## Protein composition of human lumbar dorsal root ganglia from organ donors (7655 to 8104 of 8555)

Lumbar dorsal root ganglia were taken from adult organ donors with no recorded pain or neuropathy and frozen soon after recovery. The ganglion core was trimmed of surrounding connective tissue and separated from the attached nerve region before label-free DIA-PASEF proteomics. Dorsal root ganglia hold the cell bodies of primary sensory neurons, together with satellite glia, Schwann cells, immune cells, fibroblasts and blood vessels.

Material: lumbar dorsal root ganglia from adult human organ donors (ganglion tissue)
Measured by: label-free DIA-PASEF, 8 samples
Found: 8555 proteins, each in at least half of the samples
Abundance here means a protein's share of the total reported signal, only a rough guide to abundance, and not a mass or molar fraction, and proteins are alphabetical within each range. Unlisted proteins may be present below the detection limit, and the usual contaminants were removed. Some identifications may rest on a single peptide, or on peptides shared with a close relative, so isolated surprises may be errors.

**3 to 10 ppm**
Kynurenine/alpha-aminoadipate aminotransferase, mitochondrial (AADAT) [Q8N5Z0]
Lysosomal cobalamin transporter ABCD4 (ABCD4) [O14678]
Alpha/beta hydrolase domain-containing protein 17B (ABHD17B) [Q5VST6]
Aggrecan core protein (ACAN) [P16112]
1-aminocyclopropane-1-carboxylate synthase-like protein 1 (ACCS) [Q96QU6]
Actin-related protein 3B (ACTR3B) [Q9P1U1]
Adhesion G protein-coupled receptor E2 (ADGRE2) [Q9UHX3]
AF4/FMR2 family member 4 (AFF4) [Q9UHB7]
Transcription factor Gibbin (AHDC1) [Q5TGY3]
Dolichyl pyrophosphate Glc1Man9GlcNAc2 alpha-1,3-glucosyltransferase (ALG8) [Q9BVK2]
ALK and LTK ligand 2 (ALKAL2) [Q6UX46]
Angiomotin-like protein 1 (AMOTL1) [Q8IY63]
Ankyrin repeat and SAM domain-containing protein 3 (ANKS3) [Q6ZW76]
tRNA endonuclease ANKZF1 (ANKZF1) [Q9H8Y5]
Putative annexin A2-like protein (ANXA2P2) [A6NMY6]
Acyloxyacyl hydrolase (AOAH) [P28039]
AP-4 complex subunit epsilon-1 (AP4E1) [Q9UPM8]
DNA dC->dU-editing enzyme APOBEC-3F (APOBEC3F) [Q8IUX4]
Rho GTPase-activating protein 29 (ARHGAP29) [Q52LW3]
Rho guanine nucleotide exchange factor 28 (ARHGEF28) [Q8N1W1]
Rho guanine nucleotide exchange factor 3 (ARHGEF3) [Q9NR81]
ADP-ribosylation factor-like protein 13B (ARL13B) [Q3SXY8]
Aryl hydrocarbon receptor nuclear translocator (ARNT) [P27540]
Aspartate beta-hydroxylase domain-containing protein 2 (ASPHD2) [Q6ICH7]
Phospholipid-transporting ATPase IF (ATP11B) [Q9Y2G3]
Beta-1,4-galactosyltransferase 1 (B4GALT1) [P15291]
Transcription regulator protein BACH1 (BACH1) [O14867]
Protein BANP (BANP) [Q8N9N5]
BBSome complex member BBS4 (BBS4) [Q96RK4]
B2 bradykinin receptor (BDKRB2) [P30411]
Bone morphogenetic protein receptor type-1B (BMPR1B) [O00238]
Bactericidal permeability-increasing protein (BPI) [P17213]
Bromodomain-containing protein 9 (BRD9) [Q9H8M2]
BTB/POZ domain-containing protein 8 (BTBD8) [Q5XKL5]
18S rRNA (guanine-N(7))-methyltransferase (BUD23) [O43709]
Nuclear nucleic acid-binding protein C1D (C1D) [Q13901]
UPF0688 protein C1orf174 (C1orf174) [Q8IYL3]
Uncharacterized protein C1orf21 (C1orf21) [Q9H246]
Uncharacterized protein C1orf50 (C1orf50) [Q9BV19]
UPF0538 protein C2orf76 (C2orf76) [Q3KRA6]
Caspase activity and apoptosis inhibitor 1 (CAAP1) [Q9H8G2]
CDK2-associated and cullin domain-containing protein 1 (CACUL1) [Q86Y37]
Calmodulin-regulated spectrin-associated protein 3 (CAMSAP3) [Q9P1Y5]
Capping protein, Arp2/3 and myosin-I linker protein 2 (CARMIL2) [Q6F5E8]
Capping protein, Arp2/3 and myosin-I linker protein 3 (CARMIL3) [Q8ND23]
Carnosine synthase 1 (CARNS1) [A5YM72]
Caspase-10 (CASP10) [Q92851]
Caspase-6 (CASP6) [P55212]
Calsequestrin-2 (CASQ2) [O14958]
C-C motif chemokine 14 (CCL14) [Q16627]
Cyclin-D1-binding protein 1 (CCNDBP1) [O95273]
Cell cycle progression protein 1 (CCPG1) [Q9ULG6]
T-cell surface glycoprotein CD4 (CD4) [P01730]
Cadherin-7 (CDH7) [Q9ULB5]
Cyclin-dependent kinase-like 5 (CDKL5) [O76039]
Cyclin-dependent kinase inhibitor 1C (CDKN1C) [P49918]
CDKN2A
CCAAT/enhancer-binding protein delta (CEBPD) [P49716]
Centrosomal protein of 131 kDa (CEP131) [Q9UPN4]
Centrosomal protein of 192 kDa (CEP192) [Q8TEP8]
Centrosome-associated protein CEP250 (CEP250) [Q9BV73]
Ceramide synthase 4 (CERS4) [Q9HA82]
Cell growth regulator with EF hand domain protein 1 (CGREF1) [Q99674]
Chromodomain-helicase-DNA-binding protein 8 (CHD8) [Q9HCK8]
CLK4-associating serine/arginine rich protein (CLASRP) [Q8N2M8]
H(+)/Cl(-) exchange transporter 5 (CLCN5) [P51795]
C-type lectin domain family 5 member A (CLEC5A) [Q9NY25]
Chloride intracellular channel protein 6 (CLIC6) [Q96NY7]
Battenin (CLN3) [Q13286]
Protein CMSS1 (CMSS1) [Q9BQ75]
CCR4-NOT transcription complex subunit 6-like (CNOT6L) [Q96LI5]
Cytochrome c oxidase assembly factor 1 homolog (COA1) [Q9GZY4]
Cytochrome c oxidase assembly factor 7 (COA7) [Q96BR5]
Coilin (COIL) [P38432]
Collagen alpha-6(VI) chain (COL6A6) [A6NMZ7]
Collectin-11 (COLEC11) [Q9BWP8]
Cytoplasmic polyadenylation element-binding protein 1 (CPEB1) [Q9BZB8]
Cytoplasmic polyadenylation element-binding protein 3 (CPEB3) [Q8NE35]
Carnitine O-palmitoyltransferase 1, muscle isoform (CPT1B) [Q92523]
CREB-regulated transcription coactivator 3 (CRTC3) [Q6UUV7]
Beta/gamma crystallin domain-containing protein 1 (CRYBG1) [Q9Y4K1]
CXXC-type zinc finger protein 1 (CXXC1) [Q9P0U4]
Cytochrome P450 4V2 (CYP4V2) [Q6ZWL3]
Lariat debranching enzyme (DBR1) [Q9UK59]
DDB1- and CUL4-associated factor 5 (DCAF5) [Q96JK2]
Probable ATP-dependent RNA helicase DDX60-like (DDX60L) [Q5H9U9]
DENN domain-containing protein 2A (DENND2A) [Q9ULE3]
C-myc promoter-binding protein (DENND4A) [Q7Z401]
Protein DENND6A (DENND6A) [Q8IWF6]
Putative pre-mRNA-splicing factor ATP-dependent RNA helicase DHX32 (DHX32) [Q7L7V1]
Disrupted in schizophrenia 1 protein (DISC1) [Q9NRI5]
Rho GTPase-activating protein 7 (DLC1) [Q96QB1]
Dimethylglycine dehydrogenase, mitochondrial (DMGDH) [Q9UI17]
Protein DOP1A (DOP1A) [Q5JWR5]
Desmocollin-2 (DSC2) [Q02487]
D-aminoacyl-tRNA deacylase 2 (DTD2) [Q96FN9]
ER degradation-enhancing alpha-mannosidase-like protein 2 (EDEM2) [Q9BV94]
Endothelin-1 receptor (EDNRA) [P25101]
EF-hand calcium-binding domain-containing protein 14 (EFCAB14) [O75071]
EF-hand calcium-binding domain-containing protein 7 (EFCAB7) [A8K855]
Histone-lysine N-methyltransferase EHMT2 (EHMT2) [Q96KQ7]
Eukaryotic translation initiation factor 1A, Y-chromosomal (EIF1AY) [O14602]
Eukaryotic translation initiation factor 2-alpha kinase 3 (EIF2AK3) [Q9NZJ5]
Ribosomal RNA small subunit methyltransferase NEP1 (EMG1) [Q92979]
BRCA2-interacting transcriptional repressor EMSY (EMSY) [Q7Z589]
Ectonucleoside triphosphate diphosphohydrolase 3 (ENTPD3) [O75355]
Histone acetyltransferase p300 (EP300) [Q09472]
Enhancer of polycomb homolog 2 (EPC2) [Q52LR7]
ERC protein 2 (ERC2) [O15083]
Transcriptional regulator ERG (ERG) [P11308]
Electron transfer flavoprotein regulatory factor 1 (ETFRF1) [Q6IPR1]
Ethanolamine kinase 1 (ETNK1) [Q9HBU6]
Protein eva-1 homolog B (EVA1B) [Q9NVM1]
Protein FAM107B (FAM107B) [Q9H098]
Protein FAM171A2 (FAM171A2) [A8MVW0]
Protein FAM185A (FAM185A) [Q8N0U4]
F-box/LRR-repeat protein 15 (FBXL15) [Q9H469]
F-box only protein 21 (FBXO21) [O94952]
F-box only protein 27 (FBXO27) [Q8NI29]
F-box only protein 44 (FBXO44) [Q9H4M3]
F-box/WD repeat-containing protein 2 (FBXW2) [Q9UKT8]
F-box/WD repeat-containing protein 8 (FBXW8) [Q8N3Y1]
F-BAR domain only protein 1 (FCHO1) [O14526]
Protein fem-1 homolog B (FEM1B) [Q9UK73]
FYVE, RhoGEF and PH domain-containing protein 3 (FGD3) [Q5JSP0]
Fin bud initiation factor homolog (FIBIN) [Q8TAL6]
Friend leukemia integration 1 transcription factor (FLI1) [Q01543]
Formin-binding protein 4 (FNBP4) [Q8N3X1]
Forkhead box protein C1 (FOXC1) [Q12948]
Gamma-aminobutyric acid receptor subunit alpha-2 (GABRA2) [P47869]
Polypeptide N-acetylgalactosaminyltransferase 10 (GALNT10) [Q86SR1]
Polypeptide N-acetylgalactosaminyltransferase 13 (GALNT13) [Q8IUC8]
Polypeptide N-acetylgalactosaminyltransferase 16 (GALNT16) [Q8N428]
GRB2-associated and regulator of MAPK protein 1 (GAREM1) [Q9H706]
GTPase-activating Rap/Ran-GAP domain-like protein 3 (GARNL3) [Q5VVW2]
Granule associated Rac and RHOG effector protein 1 (GARRE1) [O15063]
GAS2-like protein 1 (GAS2L1) [Q99501]
Intron Large complex component GCFC2 (GCFC2) [P16383]
GTP cyclohydrolase 1 (GCH1) [P30793]
Growth/differentiation factor 10 (GDF10) [P55107]
Lysophospholipase D GDPD3 (GDPD3) [Q7L5L3]
Glutamine--fructose-6-phosphate aminotransferase [isomerizing] 2 (GFPT2) [O94808]
GDNF family receptor alpha-2 (GFRA2) [O00451]
Gastrokine-1 (GKN1) [Q9NS71]
Glutaredoxin-2, mitochondrial (GLRX2) [Q9NS18]
Glucocorticoid modulatory element-binding protein 1 (GMEB1) [Q9Y692]
Guanine nucleotide-binding protein G(I)/G(S)/G(O) subunit gamma-3 (GNG3) [P63215]
GON-4-like protein (GON4L) [Q3T8J9]
Platelet glycoprotein Ib alpha chain (GP1BA) [P07359]
GPALPP motifs-containing protein 1 (GPALPP1) [Q8IXQ4]
G patch domain-containing protein 8 (GPATCH8) [Q9UKJ3]
GPN-loop GTPase 3 (GPN3) [Q9UHW5]
G protein-regulated inducer of neurite outgrowth 3 (GPRIN3) [Q6ZVF9]
G-protein-signaling modulator 3 (GPSM3) [Q9Y4H4]
Protein Aster-A (GRAMD1A) [Q96CP6]
Glutamate receptor 4 (GRIA4) [P48058]
Glutathione S-transferase C-terminal domain-containing protein (GSTCD) [Q8NEC7]
Transcription initiation factor IIE subunit beta (GTF2E2) [P29084]
General transcription factor IIH subunit 3 (GTF2H3) [Q13889]
Guanylyl cyclase-activating protein 2 (GUCA1B) [Q9UMX6]
Glucoside xylosyltransferase 1 (GXYLT1) [Q4G148]
Glycophorin-C (GYPC) [P04921]
Histone deacetylase 3 (HDAC3) [O15379]
Histone deacetylase 8 (HDAC8) [Q9BY41]
Probable helicase with zinc finger domain (HELZ) [P42694]
3'-5' exoribonuclease HELZ2 (HELZ2) [Q9BYK8]
MTRF1L release factor glutamine methyltransferase (HEMK1) [Q9Y5R4]
Homocysteine-responsive endoplasmic reticulum-resident ubiquitin-like domain member 1 protein (HERPUD1) [Q15011]
Protein-cysteine N-palmitoyltransferase HHAT-like protein (HHATL) [Q9HCP6]
HLA class II histocompatibility antigen, DO alpha chain (HLA-DOA) [P06340]
HLA class I histocompatibility antigen, alpha chain F (HLA-F) [P30511]
Helicase-like transcription factor (HLTF) [Q14527]
3-hydroxy-3-methylglutaryl-coenzyme A reductase (HMGCR) [P04035]
4-hydroxy-2-oxoglutarate aldolase, mitochondrial (HOGA1) [Q86XE5]
Heat shock protein beta-7 (HSPB7) [Q9UBY9]
Interferon-induced helicase C domain-containing protein 1 (IFIH1) [Q9BYX4]
Interferon-related developmental regulator 1 (IFRD1) [O00458]
Intraflagellar transport protein 74 homolog (IFT74) [Q96LB3]
Intraflagellar transport protein 81 homolog (IFT81) [Q8WYA0]
Insulin-like growth factor-binding protein 5 (IGFBP5) [P24593]
Immunoglobulin heavy variable 1-24 (IGHV1-24) [A0A0C4DH33]
Immunoglobulin lambda variable 4-3 (IGLV4-3) [A0A075B6K6]
Interleukin-33 (IL33) [O95760]
Immortalization up-regulated protein (IMUP) [Q9GZP8]
Inhibitor of growth protein 4 (ING4) [Q9UNL4]
Integrator complex subunit 14 (INTS14) [Q96SY0]
Integrator complex subunit 2 (INTS2) [Q9H0H0]
Integrator complex subunit 5 (INTS5) [Q6P9B9]
Interferon-stimulated gene 20 kDa protein (ISG20) [Q96AZ6]
E3 ubiquitin-protein ligase Jade-2 (JADE2) [Q9NQC1]
Janus kinase and microtubule-interacting protein 1 (JAKMIP1) [Q96N16]
Janus kinase and microtubule-interacting protein 2 (JAKMIP2) [Q96AA8]
Kelch repeat and BTB domain-containing protein 4 (KBTBD4) [Q9NVX7]
BTB/POZ domain-containing protein KCTD1 (KCTD1) [Q719H9]
BTB/POZ domain-containing protein KCTD14 (KCTD14) [Q9BQ13]
Kelch-like ECH-associated protein 1 (KEAP1) [Q14145]
Protein KHNYN (KHNYN) [O15037]
Dyslexia-associated protein KIAA0319 (KIAA0319) [Q5VV43]
Kinesin-like protein KIF17 (KIF17) [Q9P2E2]
Krueppel-like factor 13 (KLF13) [Q9Y2Y9]
Kelch-like protein 12 (KLHL12) [Q53G59]
Kelch-like protein 3 (KLHL3) [Q9UH77]
Kelch-like protein 5 (KLHL5) [Q96PQ7]
Putative protein KRIP1 (KLKP1) [Q107X0]
Killer cell lectin-like receptor subfamily G member 2 (KLRG2) [A4D1S0]
Keratin, type I cytoskeletal 18 (KRT18) [P05783]
Lysosomal-associated transmembrane protein 4A (LAPTM4A) [Q15012]
LIM domain-binding protein 2 (LDB2) [O43679]
Low density lipoprotein receptor adapter protein 1 (LDLRAP1) [Q5SW96]
Leucine-rich repeat LGI family member 2 (LGI2) [Q8N0V4]
Leucine-rich repeat-containing G-protein coupled receptor 5 (LGR5) [O75473]
LHFPL tetraspan subfamily member 2 protein (LHFPL2) [Q6ZUX7]
Leukocyte immunoglobulin-like receptor subfamily B member 5 (LILRB5) [O75023]
Octanoyl-[acyl-carrier-protein]:protein N-octanoyltransferase LIPT2, mitochondrial (LIPT2) [A6NK58]
LIX1-like protein (LIX1L) [Q8IVB5]
Lysyl oxidase homolog 2 (LOXL2) [Q9Y4K0]
Low-density lipoprotein receptor-related protein 4 (LRP4) [O75096]
Leucine-rich repeat-containing protein 41 (LRRC41) [Q15345]
Leucine-rich repeat-containing protein 4C (LRRC4C) [Q9HCJ2]
Lipolysis-stimulated lipoprotein receptor (LSR) [Q86X29]
Leucine rich adaptor protein 1 (LURAP1) [Q96LR2]
Lysosomal-trafficking regulator (LYST) [Q99698]
Macoilin (MACO1) [Q8N5G2]
Mitogen-activated protein kinase kinase kinase 8 (MAP3K8) [P41279]
Mannan-binding lectin serine protease 1 (MASP1) [P48740]
Methyl-CpG-binding domain protein 3 (MBD3) [O95983]
Guanine nucleotide exchange factor DBS (MCF2L) [O15068]
Male-enhanced antigen 1 (MEA1) [Q16626]
Mediator of RNA polymerase II transcription subunit 14 (MED14) [O60244]
Mediator of RNA polymerase II transcription subunit 22 (MED22) [Q15528]
Mediator of RNA polymerase II transcription subunit 4 (MED4) [Q9NPJ6]
Myocyte-specific enhancer factor 2C (MEF2C) [Q06413]
tRNA (guanine-N(7)-)-methyltransferase (METTL1) [Q9UBP6]
Major facilitator superfamily domain-containing protein 8 (MFSD8) [Q8NHS3]
Mitochondrial genome maintenance exonuclease 1 (MGME1) [Q9BQP7]
Mis18-binding protein 1 (MIS18BP1) [Q6P0N0]
MIT domain-containing protein 1 (MITD1) [Q8WV92]
Putative E3 ubiquitin-protein ligase makorin-4 (MKRN4P) [Q13434]
Protein ENL (MLLT1) [Q03111]
Monocyte to macrophage differentiation factor 2 (MMD2) [Q8IY49]
Matrix metalloproteinase-15 (MMP15) [P51511]
Multiple myeloma tumor-associated protein 2 (MMTAG2) [Q9BU76]
Macrophage-expressed gene 1 protein (MPEG1) [Q2M385]
MAGUK p55 subfamily member 7 (MPP7) [Q5T2T1]
Metallophosphoesterase MPPED2 (MPPED2) [Q15777]
Large ribosomal subunit protein bL32m (MRPL32) [Q9BYC8]
Myocardin-related transcription factor A (MRTFA) [Q969V6]
RNA-binding protein Musashi homolog 1 (MSI1) [O43347]
Matrix-remodeling-associated protein 5 (MXRA5) [Q9NR99]
Myosin-6 (MYH6) [P13533]
Myosin light chain 3 (MYL3) [P08590]
N6AMT1
NBPF7
Next to BRCA1 gene 1 protein (NBR1) [Q14596]
Neutrophil cytosol factor 1 (NCF1) [P14598]
Nuclear receptor coactivator 1 (NCOA1) [Q15788]
Nuclear receptor coactivator 6 (NCOA6) [Q14686]
NADH dehydrogenase [ubiquinone] 1 alpha subcomplex subunit 4-like 2 (NDUFA4L2) [Q9NRX3]
Endonuclease 8-like 2 (NEIL2) [Q969S2]
Nuclear factor related to kappa-B-binding protein (NFRKB) [Q6P4R8]
Transcriptional repressor NF-X1 (NFX1) [Q12986]
60S ribosome subunit biogenesis protein NIP7 homolog (NIP7) [Q9Y221]
NF-kappa-B-activating protein (NKAP) [Q8N5F7]
NF-kappa-B-repressing factor (NKRF) [O15226]
Nucleoside diphosphate kinase, mitochondrial (NME4) [O00746]
Nucleoside diphosphate kinase 6 (NME6) [O75414]
Nitric oxide-associated protein 1 (NOA1) [Q8NC60]
Ribosome biogenesis protein NOP53 (NOP53) [Q9NZM5]
Nuclear exosome regulator NRDE2 (NRDE2) [Q9H7Z3]
Neuritin (NRN1) [Q9NPD7]
Histone-lysine N-methyltransferase NSD3 (NSD3) [Q9BZ95]
Diphosphoinositol polyphosphate phosphohydrolase 3-alpha (NUDT10) [Q8NFP7]
Nucleotide triphosphate diphosphatase NUDT15 (NUDT15) [Q9NV35]
NTF2-related export protein 1 (NXT1) [Q9UKK6]
Prolyl 3-hydroxylase OGFOD1 (OGFOD1) [Q8N543]
Origin recognition complex subunit 4 (ORC4) [O43929]
PPP2R1A-PPP2R2A-interacting phosphatase regulator 1 (PABIR1) [Q96E09]
POZ-, AT hook-, and zinc finger-containing protein 1 (PATZ1) [Q9HBE1]
PAX-interacting protein 1 (PAXIP1) [Q6ZW49]
Protocadherin-10 (PCDH10) [Q9P2E7]
Protocadherin-18 (PCDH18) [Q9HCL0]
Protocadherin gamma-A12 (PCDHGA12) [O60330]
Protocadherin gamma-C5 (PCDHGC5) [Q9Y5F6]
Protein-L-isoaspartate O-methyltransferase domain-containing protein 2 (PCMTD2) [Q9NV79]
Programmed cell death protein 2-like (PDCD2L) [Q9BRP1]
PDZ and LIM domain protein 3 (PDLIM3) [Q53GG5]
Peroxisomal ATPase PEX6 (PEX6) [Q13608]
6-phosphofructo-2-kinase/fructose-2,6-bisphosphatase 4 (PFKFB4) [Q16877]
Phosphatase and actin regulator 1 (PHACTR1) [Q9C0D0]
PHD finger protein 11 (PHF11) [Q9UIL8]
Phosphorylase b kinase regulatory subunit alpha, skeletal muscle isoform (PHKA1) [P46020]
GPI alpha-1,4-mannosyltransferase I, catalytic subunit (PIGM) [Q9H3S5]
GPI alpha-1,4-mannosyltransferase I, stabilizing subunit (PIGX) [Q8TBF5]
PIN2/TERF1-interacting telomerase inhibitor 1 (PINX1) [Q96BK5]
Phosphatidylinositol 4-phosphate 5-kinase-like protein 1 (PIP5KL1) [Q5T9C9]
85/88 kDa calcium-independent phospholipase A2 (PLA2G6) [O60733]
Inactive phospholipase C-like protein 2 (PLCL2) [Q9UPR0]
Phospholipase D1 (PLD1) [Q13393]
Plexin-A4 (PLXNA4) [Q9HCM2]
Paraneoplastic antigen Ma2 (PNMA2) [Q9UL42]
Patatin-like phospholipase domain-containing protein 4 (PNPLA4) [P41247]
Centrosomal protein POC5 (POC5) [Q8NA72]
DNA-directed RNA polymerases I, II, and III subunit RPABC5 (POLR2L) [P62875]
DNA-directed RNA polymerase III subunit RPC2 (POLR3B) [Q9NW08]
POU domain, class 2, transcription factor 1 (POU2F1) [P14859]
Platelet basic protein (PPBP) [P02775]
Serine/threonine-protein phosphatase 2A 55 kDa regulatory subunit B gamma isoform (PPP2R2C) [Q9Y2T4]
Bone marrow proteoglycan (PRG2) [P13727]
Proline and serine-rich protein 2 (PROSER2) [Q86WR7]
PH and SEC7 domain-containing protein 3 (PSD3) [Q9NYI0]
Platelet-activating factor receptor (PTAFR) [P25105]
Pentatricopeptide repeat-containing protein 1, mitochondrial (PTCD1) [O75127]
Pyrroline-5-carboxylate reductase 1, mitochondrial (PYCR1) [P32322]
R3H and coiled-coil domain-containing protein 1 (R3HCC1) [Q9Y3T6]
Coiled-coil domain-containing protein R3HCC1L (R3HCC1L) [Q7Z5L2]
Ras-related protein Rab-28 (RAB28) [P51157]
Cell cycle checkpoint control protein RAD9A (RAD9A) [Q99638]
Retinoic acid-induced protein 1 (RAI1) [Q7Z5J4]
Receptor activity-modifying protein 3 (RAMP3) [O60896]
Rap guanine nucleotide exchange factor 5 (RAPGEF5) [Q92565]
Ras association domain-containing protein 4 (RASSF4) [Q9H2L5]
E3 ubiquitin-protein ligase RBBP6 (RBBP6) [Q7Z6E9]
CAAX prenyl protease 2 (RCE1) [Q9Y256]
Receptor expression-enhancing protein 4 (REEP4) [Q9H6H4]
Lithostathine-1-beta (REG1B) [P48304]
GTP-binding protein REM 1 (REM1) [O75628]
Reticulophagy regulator 2 (RETREG2) [Q8NC44]
RNA exonuclease 4 (REXO4) [Q9GZR2]
Regulator of G-protein signaling 7 (RGS7) [P49802]
Serine/threonine-protein kinase RIO2 (RIOK2) [Q9BVS4]
E3 ubiquitin-protein ligase RNF146 (RNF146) [Q9NTX7]
E3 ubiquitin ligase RNF157 (RNF157) [Q96PX1]
E3 ubiquitin-protein ligase RNF166 (RNF166) [Q96A37]
Roundabout homolog 4 (ROBO4) [Q8WZ75]
Ribonuclease P protein subunit p40 (RPP40) [O75818]
Ribosomal protein S6 kinase beta-2 (RPS6KB2) [Q9UBS0]
GTP-binding protein RAD (RRAD) [P55042]
Serine/Arginine-related protein 53 (RSRC1) [Q96IZ7]
Runt-related transcription factor 1 (RUNX1) [Q01196]
Runt-related transcription factor 2 (RUNX2) [Q13950]
Protein SAAL1 (SAAL1) [Q96ER3]
Sterile alpha motif domain-containing protein 1 (SAMD1) [Q6SPF0]
Sterile alpha motif domain-containing protein 14 (SAMD14) [Q8IZD0]
Serologically defined colon cancer antigen 8 (SDCCAG8) [Q86SQ7]
P-selectin (SELP) [P16109]
Sentrin-specific protease 1 (SENP1) [Q9P0U3]
Sentrin-specific protease 7 (SENP7) [Q9BQF6]
SET domain-containing protein 9 (SETD9) [Q8NE22]
Histone-lysine N-methyltransferase SETDB1 (SETDB1) [Q15047]
Probable helicase senataxin (SETX) [Q7Z333]
Vesicle transport protein SFT2C (SFT2D3) [Q587I9]
SH3 domain-binding protein 5-like (SH3BP5L) [Q7L8J4]
SH3 domain and tetratricopeptide repeat-containing protein 2 (SH3TC2) [Q8TF17]
Protein shisa-3 homolog (SHISA3) [A0PJX4]
Protein Shroom2 (SHROOM2) [Q13796]
Sialic acid-binding Ig-like lectin 10 (SIGLEC10) [Q96LC7]
Paired amphipathic helix protein Sin3b (SIN3B) [O75182]
Solute carrier family 12 member 6 (SLC12A6) [Q9UHW9]
Na(+)/dicarboxylate cotransporter 3 (SLC13A3) [Q8WWT9]
Monocarboxylate transporter 2 (SLC16A7) [O60669]
Solute carrier family 22 member 15 (SLC22A15) [Q8IZD6]
Solute carrier family 22 member 4 (SLC22A4) [Q9H015]
Mitochondrial 2-oxodicarboxylate carrier (SLC25A21) [Q9BQT8]
Sulfate transporter (SLC26A2) [P50443]
Equilibrative nucleoside transporter 2 (SLC29A2) [Q14542]
Proton-associated sugar transporter A (SLC45A1) [Q9Y2W3]
Sodium-dependent multivitamin transporter (SLC5A6) [Q9Y289]
Sodium- and chloride-dependent creatine transporter 1 (SLC6A8) [P48029]
Sodium/calcium exchanger 1 (SLC8A1) [P32418]
Slit homolog 3 protein (SLIT3) [O75094]
Pre-mRNA-splicing factor SLU7 (SLU7) [O95391]
SWI/SNF-related matrix-associated actin-dependent regulator of chromatin subfamily A containing DEAD/H box 1 (SMARCAD1) [Q9H4L7]
Single-pass membrane and coiled-coil domain-containing protein 3 (SMCO3) [A2RU48]
SPARC-related modular calcium-binding protein 2 (SMOC2) [Q9H3U7]
Sphingomyelin phosphodiesterase 2 (SMPD2) [O60906]
Sorting nexin-24 (SNX24) [Q9Y343]
SOGA1
Transcription factor SOX-8 (SOX8) [P57073]
Transcription factor Sp3 (SP3) [Q02447]
Sterol regulatory element-binding protein 1 (SREBF1) [P36956]
Serine/threonine-protein kinase 16 (STK16) [O75716]
STK19
Serine/threonine-protein kinase 26 (STK26) [Q9P289]
CST complex subunit STN1 (STN1) [Q9H668]
Stonin-2 (STON2) [Q8WXE9]
Synaptic vesicle glycoprotein 2B (SV2B) [Q7L1I2]
Synaptotagmin-7 (SYT7) [O43581]
Transcription initiation factor TFIID subunit 1 (TAF1) [P21675]
Transcription initiation factor TFIID subunit 3 (TAF3) [Q5VWG9]
TAF6-like RNA polymerase II p300/CBP-associated factor-associated factor 65 kDa subunit 6L (TAF6L) [Q9Y6J9]
TAZ
TBC1 domain family member 1 (TBC1D1) [Q86TI0]
TATA-box-binding protein (TBP) [P20226]
Transcription elongation factor A protein-like 1 (TCEAL1) [Q15170]
Transcription factor 20 (TCF20) [Q9UGU0]
Tyrosyl-DNA phosphodiesterase 1 (TDP1) [Q9NUW8]
Testis development-related protein (TDRP) [Q86YL5]
Transcription factor AP-4 (TFAP4) [Q01664]
Transcription factor EB (TFEB) [P19484]
TCF3 fusion partner (TFPT) [P0C1Z6]
Threonine synthase-like 2 (THNSL2) [Q86YJ6]
Mitochondrial import inner membrane translocase subunit Tim10 (TIMM10) [P62072]
Toll-like receptor 6 (TLR6) [Q9Y2C9]
Transmembrane and coiled-coil domain-containing protein 4 (TMCO4) [Q5TGY1]
Transmembrane protein 130 (TMEM130) [Q8N3G9]
Transmembrane protein 132A (TMEM132A) [Q24JP5]
Transmembrane protein 161A (TMEM161A) [Q9NX61]
Transmembrane protein 242 (TMEM242) [Q9NWH2]
Transmembrane protein 256 (TMEM256) [Q8N2U0]
Transmembrane protein 59 (TMEM59) [Q9BXS4]
Trinucleotide repeat-containing gene 6A protein (TNRC6A) [Q8NDV7]
Protein-tyrosine sulfotransferase 2 (TPST2) [O60704]
Triggering receptor expressed on myeloid cells 2 (TREM2) [Q9NZC2]
Tripartite motif-containing protein 72 (TRIM72) [Q6ZMU5]
Short transient receptor potential channel 4 (TRPC4) [Q9UBN4]
tRNA 2'-phosphotransferase 1 (TRPT1) [Q86TN4]
tRNA-splicing endonuclease subunit Sen2 (TSEN2) [Q8NCE0]
tRNA-splicing endonuclease subunit Sen34 (TSEN34) [Q9BSV6]
Testis-specific Y-encoded-like protein 4 (TSPYL4) [Q9UJ04]
18S rRNA aminocarboxypropyltransferase (TSR3) [Q9UJK0]
Tau-tubulin kinase 2 (TTBK2) [Q6IQ55]
Alpha-tocopherol transfer protein-like (TTPAL) [Q9BTX7]
Protein tweety homolog 3 (TTYH3) [Q9C0H2]
Tubulin beta-8 chain (TUBB8) [Q3ZCM7]
Gamma-tubulin complex component 5 (TUBGCP5) [Q96RT8]
Speckle targeted PIP5K1A-regulated poly(A) polymerase (TUT1) [Q9H6E5]
Terminal uridylyltransferase 7 (TUT7) [Q5VYS8]
Ubiquitin-conjugating enzyme E2 J2 (UBE2J2) [Q8N2K1]
Ubiquitin-conjugating enzyme E2 W (UBE2W) [Q96B02]
Protein unc-13 homolog D (UNC13D) [Q70J99]
Unhealthy ribosome biogenesis protein 2 homolog (URB2) [Q14146]
Up-regulator of cell proliferation (URGCP) [Q8TCY9]
Ubiquitin carboxyl-terminal hydrolase 33 (USP33) [Q8TEY7]
Vang-like protein 2 (VANGL2) [Q9ULK5]
WD repeat-containing protein 19 (WDR19) [Q8NEZ3]
WD repeat-containing protein 89 (WDR89) [Q96FK6]
WD repeat, SAM and U-box domain-containing protein 1 (WDSUB1) [Q8N9V3]
WAS/WASL-interacting protein family member 2 (WIPF2) [Q8TF74]
Protein Wnt-5b (WNT5B) [Q9H1J7]
WD repeat-containing protein WRAP73 (WRAP73) [Q9P2S5]
WD repeat and SOCS box-containing protein 2 (WSB2) [Q9NYS7]
XK-related protein 4 (XKR4) [Q5GH76]
Zinc finger and BTB domain-containing protein 1 (ZBTB1) [Q9Y2K1]
Palmitoyltransferase ZDHHC8 (ZDHHC8) [Q9ULC8]
Zinc finger E-box-binding homeobox 1 (ZEB1) [P37275]
mRNA decay activator protein ZFP36L2 (ZFP36L2) [P47974]
Zinc finger CCCH-type with G patch domain-containing protein (ZGPAT) [Q8N5A5]
Zinc finger protein with KRAB and SCAN domains 1 (ZKSCAN1) [P17029]
Zinc finger protein 512B (ZNF512B) [Q96KM6]
Zinc finger protein 516 (ZNF516) [Q92618]